**PA14_40560, DUF3509 domain-containing protein in Pseudomonas aeruginosa**

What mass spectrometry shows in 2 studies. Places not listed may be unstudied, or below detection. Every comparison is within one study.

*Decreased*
* transition to carbon starvation (immediately after switch) vs 48 h nitrogen starvation, in Pseudomonas aeruginosa UCBPP-PA14 cells in MOPS minimal medium: 7.4× (n=4)
* 24 h carbon starvation (after nitrogen starvation) vs 48 h nitrogen starvation, in Pseudomonas aeruginosa UCBPP-PA14 cells in MOPS minimal medium: 2.9× (n=4)
* nutrient-replete growth vs 48 h nitrogen starvation, in Pseudomonas aeruginosa UCBPP-PA14 cells in MOPS minimal medium: 2.7× (n=4)
* 3 h vs 1 h of growth, in Pseudomonas aeruginosa PA14 liquid cultures: 3.5× (n=4)
* 6 h vs 1 h of growth, in Pseudomonas aeruginosa PA14 liquid cultures: 3× (n=4)